## Protein content of unpolarized human monocyte-derived macrophages (M0), mock-treated 12 h (rows 1–538 of 4305)

Blood CD14+ monocytes from healthy donors were differentiated for six days in serum-free medium with macrophage colony-stimulating factor (M-CSF), giving unpolarized (M0) macrophages. These cells served as the mock-treated controls for an experiment on secreted SARS-CoV-2 ORF8 and were harvested 12 h after mock treatment.

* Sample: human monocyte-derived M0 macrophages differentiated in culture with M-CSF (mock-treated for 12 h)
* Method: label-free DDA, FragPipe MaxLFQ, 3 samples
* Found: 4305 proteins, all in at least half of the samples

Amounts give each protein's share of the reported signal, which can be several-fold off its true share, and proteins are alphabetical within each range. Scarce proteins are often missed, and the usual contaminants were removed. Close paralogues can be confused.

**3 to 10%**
Actin, cytoplasmic 1 (ACTB); Vimentin (VIM).

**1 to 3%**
Cathepsin B (CTSB); Cathepsin D (CTSD); Transmembrane glycoprotein NMB (GPNMB); Histone H2B type 1-K (H2BC12); Histone H3.1 (H3C1); Histone H4 (H4C1); Prosaposin (PSAP).

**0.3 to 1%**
Neuroblast differentiation-associated protein AHNAK (AHNAK); Annexin A2 (ANXA2); Calmodulin-1 (CALM1); Calreticulin (CALR); Macrophage-capping protein (CAPG); Elongation factor 1-alpha 1 (EEF1A1); Alpha-enolase (ENO1); Glyceraldehyde-3-phosphate dehydrogenase (GAPDH); Ganglioside GM2 activator (GM2A); Histone H1.4 (H1-4); Histone H1.5 (H1-5); Histone H2A.Z (H2AZ1); HLA class I histocompatibility antigen, A alpha chain (HLA-A); HLA class II histocompatibility antigen, DP alpha 1 chain (HLA-DPA1).
HLA class II histocompatibility antigen, DR alpha chain (HLA-DRA); Gamma-interferon-inducible lysosomal thiol reductase (IFI30); Lysosome-associated membrane glycoprotein 1 (LAMP1); Lymphocyte-specific protein 1 (LSP1); Protein disulfide-isomerase (P4HB); Pyruvate kinase PKM (PKM); Thymosin beta-4 (TMSB4X); Tubulin alpha-1C chain (TUBA1C); Synaptic vesicle membrane protein VAT-1 homolog (VAT1); 14-3-3 protein epsilon (YWHAE).

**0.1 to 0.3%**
Tartrate-resistant acid phosphatase type 5 (ACP5); Aldehyde dehydrogenase 1A1 (ALDH1A1); Fructose-bisphosphate aldolase A (ALDOA); Aminopeptidase N (ANPEP); Annexin A1 (ANXA1); Annexin A5 (ANXA5); Actin-related protein 2/3 complex subunit 2 (ARPC2); Actin-related protein 2/3 complex subunit 4 (ARPC4); Acid ceramidase (ASAH1); ATP synthase F(1) complex subunit alpha, mitochondrial (ATP5F1A); ATP synthase F(1) complex subunit beta, mitochondrial (ATP5F1B); V-type proton ATPase catalytic subunit A (ATP6V1A); V-type proton ATPase subunit B, brain isoform (ATP6V1B2); Beta-2-microglobulin (B2M); B-cell receptor-associated protein 31 (BCAP31); Calnexin (CANX); Adenylyl cyclase-associated protein 1 (CAP1); F-actin-capping protein subunit alpha-1 (CAPZA1); CD44 antigen (CD44); CD63 antigen (CD63); Macrosialin (CD68); HLA class II histocompatibility antigen gamma chain (CD74); CD9 antigen (CD9); Cell division control protein 42 homolog (CDC42); Cofilin-1 (CFL1).
Cystatin-B (CSTB); Procathepsin L (CTSL); Cathepsin S (CTSS); Cathepsin Z (CTSZ); Sterol 26-hydroxylase, mitochondrial (CYP27A1); Endoplasmic reticulum resident protein 29 (ERP29); Adrenodoxin, mitochondrial (FDX1); Filamin-A (FLNA); Neutral alpha-glucosidase AB (GANAB); Guanine nucleotide-binding protein G(i) subunit alpha-2 (GNAI2); Guanine nucleotide-binding protein G(I)/G(S)/G(T) subunit beta-1 (GNB1); N-acetylglucosamine-6-sulfatase (GNS); Gelsolin (GSN); Glutathione S-transferase omega-1 (GSTO1); Histone H2A type 1-B/E (H2AC4); Histone H3-7 (H3-7); Trifunctional enzyme subunit alpha, mitochondrial (HADHA); Beta-hexosaminidase subunit beta (HEXB); HLA class I histocompatibility antigen, B alpha chain (HLA-B); HLA class I histocompatibility antigen, C alpha chain (HLA-C); HLA class II histocompatibility antigen, DM beta chain (HLA-DMB); HLA class II histocompatibility antigen, DP beta 1 chain (HLA-DPB1); Heterogeneous nuclear ribonucleoproteins A2/B1 (HNRNPA2B1); Heterogeneous nuclear ribonucleoproteins C1/C2 (HNRNPC); Heat shock protein HSP 90-alpha (HSP90AA1).
Endoplasmin (HSP90B1); Heat shock 70 kDa protein 1A (HSPA1A); Endoplasmic reticulum chaperone BiP (HSPA5); Heat shock cognate 71 kDa protein (HSPA8); 60 kDa heat shock protein, mitochondrial (HSPD1); Ras GTPase-activating-like protein IQGAP1 (IQGAP1); Integrin beta-2 (ITGB2); Lysosome-associated membrane glycoprotein 2 (LAMP2); Plastin-2 (LCP1); Galectin-1 (LGALS1); Lysosomal acid lipase/cholesteryl ester hydrolase (LIPA); Prelamin-A/C (LMNA); Leukotriene A-4 hydrolase (LTA4H); Lysozyme C (LYZ); Myristoylated alanine-rich C-kinase substrate (MARCKS); Moesin (MSN); Myeloid-derived growth factor (MYDGF); Myosin-9 (MYH9); Myosin light polypeptide 6 (MYL6); Neutral cholesterol ester hydrolase 1 (NCEH1); Nucleoside diphosphate kinase A (NME1); NPC intracellular cholesterol transporter 2 (NPC2); Nucleophosmin (NPM1); Protein disulfide-isomerase A3 (PDIA3); Protein disulfide-isomerase A6 (PDIA6).
Phosphoglycerate kinase 1 (PGK1); Plectin (PLEC); Peptidyl-prolyl cis-trans isomerase B (PPIB); Ras-related protein Rab-1A (RAB1A); Ras-related protein Rab-3D (RAB3D); Ras-related protein Rab-7a (RAB7A); Ras-related protein Rap-1A (RAP1A); Large ribosomal subunit protein P2 (RPLP2); Dolichyl-diphosphooligosaccharide--protein glycosyltransferase subunit 1 (RPN1); Small ribosomal subunit protein uS11 (RPS14); Ubiquitin-ribosomal protein eS31 fusion protein (RPS27A); Reticulon-3 (RTN3); Reticulon-4 (RTN4); Protein S100-A11 (S100A11); Protein S100-A4 (S100A4); Protein S100-A6 (S100A6); Protein S100-A8 (S100A8); Protein S100-A9 (S100A9); ADP/ATP translocase 2 (SLC25A5); Stomatin (STOM); Transaldolase (TALDO1); Transferrin receptor protein 1 (TFRC); Transketolase (TKT); Triosephosphate isomerase (TPI1); Tropomyosin alpha-4 chain (TPM4).
Tripeptidyl-peptidase 1 (TPP1); Tubulin alpha-4A chain (TUBA4A); Tubulin beta chain (TUBB); Tubulin beta-6 chain (TUBB6); Thioredoxin (TXN); Non-selective voltage-gated ion channel VDAC1 (VDAC1); 14-3-3 protein gamma (YWHAG); 14-3-3 protein zeta/delta (YWHAZ).

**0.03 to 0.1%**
3-ketoacyl-CoA thiolase, mitochondrial (ACAA2); Very long-chain specific acyl-CoA dehydrogenase, mitochondrial (ACADVL); Aconitate hydratase, mitochondrial (ACO2); Acyl-coenzyme A thioesterase 1 (ACOT1); Lysosomal acid phosphatase (ACP2); Long-chain-fatty-acid--CoA ligase 1 (ACSL1); Long-chain-fatty-acid--CoA ligase 4 (ACSL4); Alpha-actinin-1 (ACTN1); Alpha-actinin-4 (ACTN4); Alpha-centractin (ACTR1A); Actin-related protein 2 (ACTR2); Actin-related protein 3 (ACTR3); Adenosine deaminase 2 (ADA2); Proteasomal ubiquitin receptor ADRM1 (ADRM1); Alkyldihydroxyacetonephosphate synthase, peroxisomal (AGPS); Adenosylhomocysteinase (AHCY); S-adenosylhomocysteine hydrolase-like protein 1 (AHCYL1).
Aldo-keto reductase family 1 member A1 (AKR1A1); Delta-1-pyrroline-5-carboxylate dehydrogenase, mitochondrial (ALDH4A1); N-acetylglucosamine-6-phosphate deacetylase (AMDHD2); Acidic leucine-rich nuclear phosphoprotein 32 family member A (ANP32A); Acidic leucine-rich nuclear phosphoprotein 32 family member B (ANP32B); Annexin A4 (ANXA4); Annexin A6 (ANXA6); Adipocyte plasma membrane-associated protein (APMAP); Apolipoprotein B receptor (APOBR); Apolipoprotein E (APOE); ADP-ribosylation factor 3 (ARF3); Rho GDP-dissociation inhibitor 1 (ARHGDIA); Rho GDP-dissociation inhibitor 2 (ARHGDIB); ADP-ribosylation factor-like protein 6-interacting protein 1 (ARL6IP1); PRA1 family protein 3 (ARL6IP5); ADP-ribosylation factor-like protein 8B (ARL8B); Actin-related protein 2/3 complex subunit 1B (ARPC1B).
Actin-related protein 2/3 complex subunit 3 (ARPC3); Actin-related protein 2/3 complex subunit 5 (ARPC5); Atlastin-3 (ATL3); Sarcoplasmic/endoplasmic reticulum calcium ATPase 2 (ATP2A2); ATP synthase F(1) complex subunit gamma, mitochondrial (ATP5F1C); ATP synthase F(1) complex subunit delta, mitochondrial (ATP5F1D); ATP synthase peripheral stalk subunit b, mitochondrial (ATP5PB); ATP synthase peripheral stalk subunit d, mitochondrial (ATP5PD); ATP synthase peripheral stalk subunit OSCP, mitochondrial (ATP5PO); V-type proton ATPase subunit d 1 (ATP6V0D1); V-type proton ATPase subunit E 1 (ATP6V1E1); V-type proton ATPase subunit G 1 (ATP6V1G1); Brain acid soluble protein 1 (BASP1); Flavin reductase (NADPH) (BLVRB); C5a anaphylatoxin chemotactic receptor 1 (C5AR1); Calumenin (CALU); F-actin-capping protein subunit alpha-2 (CAPZA2).
F-actin-capping protein subunit beta (CAPZB); Catalase (CAT); Copper chaperone for superoxide dismutase (CCS); T-complex protein 1 subunit gamma (CCT3); T-complex protein 1 subunit epsilon (CCT5); Platelet glycoprotein 4 (CD36); Leukocyte surface antigen CD47 (CD47); CD59 glycoprotein (CD59); CD81 antigen (CD81); CD99 antigen (CD99); Ceramide transfer protein (CERT1); Liver carboxylesterase 1 (CES1); Chloride intracellular channel protein 1 (CLIC1); Clathrin interactor 1 (CLINT1); Clathrin light chain A (CLTA); Clathrin heavy chain 1 (CLTC); Cytosolic non-specific dipeptidase (CNDP2).
Procollagen galactosyltransferase 1 (COLGALT1); Catechol O-methyltransferase (COMT); COP9 signalosome complex subunit 3 (COPS3); Coronin-1A (CORO1A); Coronin-1C (CORO1C); Coronin-2A (CORO2A); Coactosin-like protein (COTL1); Cytochrome c oxidase subunit 4 isoform 1, mitochondrial (COX4I1); Cytochrome c oxidase subunit 5A, mitochondrial (COX5A); Serine/threonine-protein phosphatase CPPED1 (CPPED1); Probable serine carboxypeptidase CPVL (CPVL); Citrate synthase, mitochondrial (CS); Lysosomal protective protein (CTSA); Dipeptidyl peptidase 1 (CTSC); Pro-cathepsin H (CTSH); Src substrate cortactin (CTTN); NADH-cytochrome b5 reductase 3 (CYB5R3).
Cytochrome b-245 light chain (CYBA); NADPH oxidase 2 (CYBB); Cytochrome c1, heme protein, mitochondrial (CYC1); Aspartate--tRNA ligase, cytoplasmic (DARS1); Dolichyl-diphosphooligosaccharide--protein glycosyltransferase 48 kDa subunit (DDOST); 2,4-dienoyl-CoA reductase [(3E)-enoyl-CoA-producing], mitochondrial (DECR1); DENN domain-containing protein 4C (DENND4C); Dehydrogenase/reductase SDR family member 7 (DHRS7); Dihydrolipoyl dehydrogenase, mitochondrial (DLD); Dihydrolipoyllysine-residue succinyltransferase component of 2-oxoglutarate dehydrogenase complex, mitochondrial (DLST); Dihydropyrimidinase-related protein 2 (DPYSL2); 3-beta-hydroxysteroid-Delta(8),Delta(7)-isomerase (EBP); Delta(3,5)-Delta(2,4)-dienoyl-CoA isomerase, mitochondrial (ECH1); Enoyl-CoA hydratase, mitochondrial (ECHS1); Elongation factor 1-beta (EEF1B2); Elongation factor 1-delta (EEF1D); Elongation factor 1-gamma (EEF1G).
Elongation factor 2 (EEF2); EF-hand domain-containing protein D2 (EFHD2); Eukaryotic initiation factor 4A-I (EIF4A1); Eukaryotic translation initiation factor 4B (EIF4B); Eukaryotic translation initiation factor 5A-1 (EIF5A); Epoxide hydrolase 1 (EPHX1); Endoplasmic reticulum resident protein 44 (ERP44); Extended synaptotagmin-1 (ESYT1); Ezrin (EZR); Junctional adhesion molecule A (F11R); Fatty acid-binding protein, heart (FABP3); Fatty acid-binding protein 5 (FABP5); Ubiquitin-like FUBI-ribosomal protein eS30 fusion protein (FAU); Fructose-1,6-bisphosphatase 1 (FBP1); High affinity immunoglobulin epsilon receptor subunit gamma (FCER1G); IgG receptor FcRn large subunit p51 (FCGRT); Fermitin family homolog 3 (FERMT3).
Ferritin heavy chain (FTH1); Ferritin light chain (FTL); Tissue alpha-L-fucosidase (FUCA1); Glucose-6-phosphate 1-dehydrogenase (G6PD); Lysosomal alpha-glucosidase (GAA); Trifunctional purine biosynthetic protein adenosine-3 (GART); Lysosomal acid glucosylceramidase (GBA1); Rab GDP dissociation inhibitor beta (GDI2); Golgi apparatus protein 1 (GLG1); Glutamate dehydrogenase 1, mitochondrial (GLUD1); Guanine nucleotide-binding protein G(I)/G(S)/G(T) subunit beta-2 (GNB2); Glucose-6-phosphate isomerase (GPI); Glutathione peroxidase 1 (GPX1); Progranulin (GRN); Glutathione S-transferase P (GSTP1); Histone H1.2 (H1-2); Putative histone H2B type 2-C (H2BC20P).
Trifunctional enzyme subunit beta, mitochondrial (HADHB); Tyrosine-protein kinase HCK (HCK); Hematopoietic lineage cell-specific protein (HCLS1); Beta-hexosaminidase subunit alpha (HEXA); HLA class II histocompatibility antigen, DM alpha chain (HLA-DMA); HLA class II histocompatibility antigen, DQ alpha 1 chain (HLA-DQA1); HLA class II histocompatibility antigen, DQ beta 1 chain (HLA-DQB1); HLA class II histocompatibility antigen, DRB1 beta chain (HLA-DRB1); Putative HLA class I histocompatibility antigen, alpha chain H (HLA-H); Signal peptide peptidase (HM13); High mobility group protein HMG-I/HMG-Y (HMGA1); High mobility group protein B1 (HMGB1); Heterogeneous nuclear ribonucleoprotein A1 (HNRNPA1); Heterogeneous nuclear ribonucleoprotein A3 (HNRNPA3); Heterogeneous nuclear ribonucleoprotein D0 (HNRNPD); Heterogeneous nuclear ribonucleoprotein F (HNRNPF); Heterogeneous nuclear ribonucleoprotein H2 (HNRNPH2).
Heterogeneous nuclear ribonucleoprotein K (HNRNPK); Heterogeneous nuclear ribonucleoprotein L (HNRNPL); Heterogeneous nuclear ribonucleoprotein M (HNRNPM); Heterogeneous nuclear ribonucleoprotein U (HNRNPU); Very-long-chain 3-oxoacyl-CoA reductase (HSD17B12); Peroxisomal multifunctional enzyme type 2 (HSD17B4); Heat shock protein HSP 90-beta (HSP90AB1); Stress-70 protein, mitochondrial (HSPA9); Heat shock protein beta-1 (HSPB1); Hypoxia up-regulated protein 1 (HYOU1); Isocitrate dehydrogenase [NADP] cytoplasmic (IDH1); Isocitrate dehydrogenase [NADP], mitochondrial (IDH2); Gamma-interferon-inducible protein 16 (IFI16); Interleukin enhancer-binding factor 2 (ILF2); Integrin alpha-M (ITGAM); Integrin alpha-X (ITGAX); Integrin beta-1 (ITGB1).
Serine beta-lactamase-like protein LACTB, mitochondrial (LACTB); Ragulator complex protein LAMTOR1 (LAMTOR1); Ragulator complex protein LAMTOR3 (LAMTOR3); LIM and SH3 domain protein 1 (LASP1); L-lactate dehydrogenase A chain (LDHA); L-lactate dehydrogenase B chain (LDHB); Galectin-3 (LGALS3); Galectin-9 (LGALS9); Legumain (LGMN); Prolow-density lipoprotein receptor-related protein 1 (LRP1); Alpha-2-macroglobulin receptor-associated protein (LRPAP1); Leucine-rich repeat-containing protein 59 (LRRC59); Cation-dependent mannose-6-phosphate receptor (M6PR); Core histone macro-H2A.1 (MACROH2A1); Lysosomal alpha-mannosidase (MAN2B1); Matrin-3 (MATR3); Malate dehydrogenase, cytoplasmic (MDH1).
Malate dehydrogenase, mitochondrial (MDH2); Monoglyceride lipase (MGLL); Microsomal glutathione S-transferase 1 (MGST1); Glutathione S-transferase 3, mitochondrial (MGST3); Macrophage scavenger receptor types I and II (MSR1); Cytochrome c oxidase subunit 2 (MT-CO2); Mitochondrial carrier homolog 2 (MTCH2); C-1-tetrahydrofolate synthase, cytoplasmic (MTHFD1); Major vault protein (MVP); Myosin regulatory light chain 12B (MYL12B); N-acetyl-D-glucosamine kinase (NAGK); Nicotinamide phosphoribosyltransferase (NAMPT); N-acetylneuraminate-9-phosphate synthase (NANS); Neutrophil cytosol factor 2 (NCF2); Nucleolin (NCL); Acyl carrier protein, mitochondrial (NDUFAB1); Neudesin (NENF).
Nucleoside diphosphate kinase B (NME2); P2X purinoceptor 4 (P2RX4); Pyruvate carboxylase, mitochondrial (PC); Poly(rC)-binding protein 1 (PCBP1); Poly(rC)-binding protein 2 (PCBP2); Protein disulfide-isomerase A4 (PDIA4); Pyridoxal kinase (PDXK); Xaa-Pro dipeptidase (PEPD); Platelet factor 4 (PF4); Profilin-1 (PFN1); Phosphoglycerate mutase 1 (PGAM1); 6-phosphogluconate dehydrogenase, decarboxylating (PGD); Membrane-associated progesterone receptor component 2 (PGRMC2); Prohibitin 1 (PHB1); Prohibitin-2 (PHB2); Phosphatidylinositol 4-kinase type 2-alpha (PI4K2A); Platelet-activating factor acetylhydrolase (PLA2G7).
Putative phospholipase B-like 2 (PLBD2); 5'-3' exonuclease PLD3 (PLD3); Pleckstrin homology domain-containing family O member 2 (PLEKHO2); Perilipin-2 (PLIN2); Perilipin-3 (PLIN3); Peptidyl-prolyl cis-trans isomerase A (PPIA); Palmitoyl-protein thioesterase 1 (PPT1); Lysosomal Pro-X carboxypeptidase (PRCP); Peroxiredoxin-1 (PRDX1); Thioredoxin-dependent peroxide reductase, mitochondrial (PRDX3); Peroxiredoxin-4 (PRDX4); Glucosidase 2 subunit beta (PRKCSH); DNA-dependent protein kinase catalytic subunit (PRKDC); Proteasome subunit alpha type-1 (PSMA1); Proteasome subunit alpha type-5 (PSMA5); Proteasome subunit alpha type-6 (PSMA6); Proteasome activator complex subunit 1 (PSME1).
Polypyrimidine tract-binding protein 1 (PTBP1); Prostaglandin E synthase 3 (PTGES3); Prothymosin alpha (PTMA); Receptor-type tyrosine-protein phosphatase C (PTPRC); Ras-related protein Rab-10 (RAB10); Ras-related protein Rab-11A (RAB11A); Ras-related protein Rab-1B (RAB1B); Ras-related protein Rab-5C (RAB5C); Ras-related C3 botulinum toxin substrate 1 (RAC1); Ras-related C3 botulinum toxin substrate 2 (RAC2); Small ribosomal subunit protein RACK1 (RACK1); Ras-related protein Ral-A (RALA); GTP-binding nuclear protein Ran (RAN); Ras-related protein Rap-1b (RAP1B); Ras-related protein Rap-2b (RAP2B); Receptor expression-enhancing protein 5 (REEP5); N-acylglucosamine 2-epimerase (RENBP).
Transforming protein RhoA (RHOA); Ribonuclease inhibitor (RNH1); Large ribosomal subunit protein uL1 (RPL10A); Large ribosomal subunit protein uL5 (RPL11); Large ribosomal subunit protein uL11 (RPL12); Large ribosomal subunit protein eL13 (RPL13); Large ribosomal subunit protein eL14 (RPL14); Large ribosomal subunit protein eL15 (RPL15); Large ribosomal subunit protein uL22 (RPL17); Large ribosomal subunit protein eL18 (RPL18); Large ribosomal subunit protein eL20 (RPL18A); Large ribosomal subunit protein eL19 (RPL19); Large ribosomal subunit protein eL21 (RPL21); Large ribosomal subunit protein eL22 (RPL22); Large ribosomal subunit protein uL14 (RPL23); Large ribosomal subunit protein uL24 (RPL26); Large ribosomal subunit protein eL29 (RPL29).
Large ribosomal subunit protein uL3 (RPL3); Large ribosomal subunit protein eL30 (RPL30); Large ribosomal subunit protein eL31 (RPL31); Large ribosomal subunit protein eL43 (RPL37A); Large ribosomal subunit protein eL38 (RPL38); Large ribosomal subunit protein uL4 (RPL4); Large ribosomal subunit protein uL18 (RPL5); Large ribosomal subunit protein eL6 (RPL6); Large ribosomal subunit protein uL30 (RPL7); Large ribosomal subunit protein eL8 (RPL7A); Large ribosomal subunit protein uL2 (RPL8); Large ribosomal subunit protein uL6 (RPL9); Large ribosomal subunit protein uL10 (RPLP0); Large ribosomal subunit protein P1 (RPLP1); Dolichyl-diphosphooligosaccharide--protein glycosyltransferase subunit 2 (RPN2); Small ribosomal subunit protein uS17 (RPS11); Small ribosomal subunit protein uS15 (RPS13).
Small ribosomal subunit protein uS8 (RPS15A); Small ribosomal subunit protein uS9 (RPS16); Small ribosomal subunit protein uS13 (RPS18); Small ribosomal subunit protein uS5 (RPS2); Small ribosomal subunit protein uS10 (RPS20); Small ribosomal subunit protein eS25 (RPS25); Small ribosomal subunit protein uS3 (RPS3); Small ribosomal subunit protein eS1 (RPS3A); Small ribosomal subunit protein eS4, X isoform (RPS4X); Small ribosomal subunit protein eS6 (RPS6); Small ribosomal subunit protein eS7 (RPS7); Small ribosomal subunit protein eS8 (RPS8); Small ribosomal subunit protein uS4 (RPS9); Small ribosomal subunit protein uS2 (RPSA); Protein S100-A10 (S100A10); Deoxynucleoside triphosphate triphosphohydrolase SAMHD1 (SAMHD1); Lysosome membrane protein 2 (SCARB2).
Syntenin-1 (SDCBP); Vesicle-trafficking protein SEC22b (SEC22B); Protein transport protein Sec61 subunit alpha isoform 1 (SEC61A1); Leukocyte elastase inhibitor (SERPINB1); Serpin B6 (SERPINB6); Protein SET (SET); Splicing factor, proline- and glutamine-rich (SFPQ); Sideroflexin-3 (SFXN3); SH3 domain-binding glutamic acid-rich-like protein 3 (SH3BGRL3); Tyrosine-protein phosphatase non-receptor type substrate 1 (SIRPA); Superkiller complex protein 3 (SKIC3); Mitochondrial adenyl nucleotide antiporter SLC25A24 (SLC25A24); Solute carrier family 25 member 3 (SLC25A3); ADP/ATP translocase 3 (SLC25A6); Equilibrative nucleoside transporter 3 (SLC29A3); Solute carrier family 35 member F6 (SLC35F6); Glucose-6-phosphate exchanger SLC37A2 (SLC37A2).
Zinc transporter ZIP11 (SLC39A11); Staphylococcal nuclease domain-containing protein 1 (SND1); Superoxide dismutase [Mn], mitochondrial (SOD2); Signal peptidase complex subunit 3 (SPCS3); Spectrin alpha chain, non-erythrocytic 1 (SPTAN1); Sulfide:quinone oxidoreductase, mitochondrial (SQOR); Serine/arginine-rich splicing factor 3 (SRSF3); Translocon-associated protein subunit alpha (SSR1); Translocon-associated protein subunit delta (SSR4); Hsc70-interacting protein (ST13); Stathmin (STMN1); Dolichyl-diphosphooligosaccharide--protein glycosyltransferase subunit STT3B (STT3B); Heterogeneous nuclear ribonucleoprotein Q (SYNCRIP); Synaptogyrin-2 (SYNGR2); Synaptophysin-like protein 1 (SYPL1); Tapasin (TAPBP); V-type proton ATPase 116 kDa subunit a 3 (TCIRG1).
Very-long-chain enoyl-CoA reductase (TECR); Talin-1 (TLN1); Transmembrane emp24 domain-containing protein 10 (TMED10); Transmembrane emp24 domain-containing protein 9 (TMED9); Voltage-gated monoatomic cation channel TMEM109 (TMEM109); Transmembrane protein 205 (TMEM205); Transmembrane protein 33 (TMEM33); Thymosin beta-10 (TMSB10); Thioredoxin-related transmembrane protein 1 (TMX1); Target of Myb1 membrane trafficking protein (TOM1); Tumor protein D54 (TPD52L2); Tropomyosin alpha-3 chain (TPM3); Translationally-controlled tumor protein (TPT1); Heat shock protein 75 kDa, mitochondrial (TRAP1); Translocator protein (TSPO); Tubulin beta-4A chain (TUBB4A); Elongation factor Tu, mitochondrial (TUFM).
Twinfilin-2 (TWF2); Thioredoxin domain-containing protein 12 (TXNDC12); Thioredoxin domain-containing protein 5 (TXNDC5); Thioredoxin reductase 1, cytoplasmic (TXNRD1); Thymidine phosphorylase (TYMP); NEDD8-activating enzyme E1 catalytic subunit (UBA3); Cytochrome b-c1 complex subunit 1, mitochondrial (UQCRC1); Cytochrome b-c1 complex subunit 2, mitochondrial (UQCRC2); Vesicle-associated membrane protein 8 (VAMP8); Vesicle-associated membrane protein-associated protein A (VAPA); Vinculin (VCL); Transitional endoplasmic reticulum ATPase (VCP); Non-selective voltage-gated ion channel VDAC2 (VDAC2); Non-selective voltage-gated ion channel VDAC3 (VDAC3); Tryptophan--tRNA ligase, cytoplasmic (WARS1); WD repeat-containing protein 1 (WDR1); X-ray repair cross-complementing protein 5 (XRCC5).
5'-3' exoribonuclease 2 (XRN2); Y-box-binding protein 1 (YBX1); ATP-dependent zinc metalloprotease YME1L1 (YME1L1); 14-3-3 protein beta/alpha (YWHAB); Zinc finger RNA-binding protein (ZFR); Zyxin (ZYX).

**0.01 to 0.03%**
Arf-GAP with coiled-coil, ANK repeat and PH domain-containing protein 2 (ACAP2); Aldehyde dehydrogenase, mitochondrial (ALDH2); Fructose-bisphosphate aldolase C (ALDOC); V-type proton ATPase subunit C 1 (ATP6V1C1); Spliceosome RNA helicase DDX39B (DDX39B); Density-regulated protein (DENR); Unconventional myosin-Va (MYO5A); NAD(P) transhydrogenase, mitochondrial (NNT); Osteoclast-stimulating factor 1 (OSTF1); Phosphatidylethanolamine-binding protein 1 (PEBP1); Rab11 family-interacting protein 1 (RAB11FIP1); Ras-related protein Rab-8A (RAB8A); RNA-binding protein 3 (RBM3); Large ribosomal subunit protein uL29 (RPL35); Small ribosomal subunit protein eS26 (RPS26).
Small ribosomal subunit protein eS27 (RPS27); Syntaxin-7 (STX7).

Lysosomal and antigen-handling proteins feature prominently near the top, including GPNMB, cathepsins B and D, prosaposin, LAMP1 and HLA-DR alpha, as expected for differentiated macrophages. Core histones also rank high.